**Glycoside hydrolase family 28 protein, putative, expressed (LOC_Os11g43750), Oryza sativa**

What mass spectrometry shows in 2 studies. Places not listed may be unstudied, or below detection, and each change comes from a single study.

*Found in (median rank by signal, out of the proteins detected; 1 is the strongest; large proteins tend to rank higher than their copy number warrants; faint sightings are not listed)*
• leaf (Oryza sativa with Magnaporthe oryzae) — no. 780 of 2300 (1 study)
• shoot — no. 1700 of 4300 (1 study)
• shoot (Oryza sativa with Rhizoctonia solani) — no. 1900 of 4300 (1 study)